Title: Os02g0497700 – Os02g0497700 protein in Oryza sativa [Q6K925]

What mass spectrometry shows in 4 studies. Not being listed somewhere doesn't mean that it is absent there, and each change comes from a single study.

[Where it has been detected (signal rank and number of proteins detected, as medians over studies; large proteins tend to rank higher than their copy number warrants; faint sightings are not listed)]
- shoot; rank 1300 of 4300 (1 study)
- shoot (Oryza sativa with Rhizoctonia solani); rank 1300 of 4300 (1 study)
- seedling; rank 2300 of 4200 (1 study)
- leaf; rank 3400 of 8200 (2 studies, 2400 to 4500)